# Small-molecule composition of ungerminated control cowpea (Vigna unguiculata) seeds

Cowpea is a drought-tolerant pulse crop grown in arid and tropical regions, and its seeds are an important source of protein and carbohydrate. These control seeds were neither soaked nor germinated. They serve as the baseline for a study of how germination temperature, light and water supply reshape seed metabolism. Seed flour was extracted and its small polar metabolites and some lipids were measured by gas chromatography–mass spectrometry after chemical derivatisation.

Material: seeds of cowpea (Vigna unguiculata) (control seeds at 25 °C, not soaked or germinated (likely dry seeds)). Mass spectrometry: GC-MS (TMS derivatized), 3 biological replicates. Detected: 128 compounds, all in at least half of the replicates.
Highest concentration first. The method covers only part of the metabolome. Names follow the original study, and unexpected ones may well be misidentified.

Sucrose; Citric acid; Raffinose; Asparagine; Stachyose; Phosphate; Galactinol; 4-O-Methyl-myo-inositol; Glutamic acid; Arginine; Histidine; myo-Inositol; Glycerol; Malic acid; Uric acid.
Aspartic acid; Sorbitol; Gluconic acid; Alanine; Allantoin; Digalactosylglycerol; Galactonic acid; Galactose; Phenylalanine; Mannitol; Fructose; Stigmasterol; Ethanolamine; Proline; Urea.
Threonine; Catechin; Glucose; Tryptophan; Tyrosine; Valine; Glycine; Glucaric acid; Nicotinic acid; beta-Sitosterol; cis-Aconitic acid; 2-Oxoglutaric acid; Xylitol; Glycerol 3-phosphate; Leucine.
Mannose; MG 16:0; Isoleucine; Succinic acid; Serine; Campesterol; gamma-Tocopherol; Lysine; Threonic acid; GABA; 4-Hydroxyproline; Epicatechin; beta-Alanine; Tartaric acid; 4-Hydroxybutyric acid.
4-Hydroxycinnamic acid; 2-Hydroxyglutaric acid; Methionine; Malonic acid; Salicyluric acid; Galactonolactone; Fumaric acid; Glyceric acid; Citramalic acid; Fructose 6-phosphate; myo-Inositol 1-phosphate; Arachidic acid; Cholesterol; Erythritol; Xanthine.
Homoserine; Pantothenic acid; Trigonelline; Shikimic acid; Trehalose; Monostearin; Spermidine; Arabinose; Glycolic acid; 5-Hydroxynorvaline; Cysteine; Erythronic acid; Maleic acid; Fagopyritol A1; scyllo-Inositol.
Threitol; Glycosylsalicylic acid; Ribose; MG 18:2; Pipecolic acid; 3-Hydroxy-3-methylglutaric acid; Xylose; Aminomalonic acid; Rhamnose; Fagopyritol B2; Adenine; Putrescine; Galactosylglycerol; Lignoceric acid; MG 18:3.
Pyruvic acid; Adenosine; Phosphoethanolamine; 3-Aminoisobutanoic acid; 2-Aminobutyric acid; 2-Hydroxy-3-methylbutyric acid; Threonic acid lactone; alpha-Tocopherol; Dehydroascorbic acid; FA 20:1; Glucose 6-phosphate; Ketoleucine; Homocysteine; 2-Pyrrolidinone; S-Adenosylmethionine.
Methionine sulfoxide; Butanetriol; Hexose phosphate; O-Acetylserine; Deoxypentitol; 2-Isopropylmalic acid; Ethyl glucopyranoside; Maltose.

Sucrose leads the list, followed by citric acid; the raffinose-family sugars raffinose and stachyose and their precursor galactinol are also high. These soluble reserve sugars are typical of mature legume seeds and are mobilised when germination begins. Free asparagine, glutamate and arginine are also prominent, consistent with stored nitrogen in a pulse seed.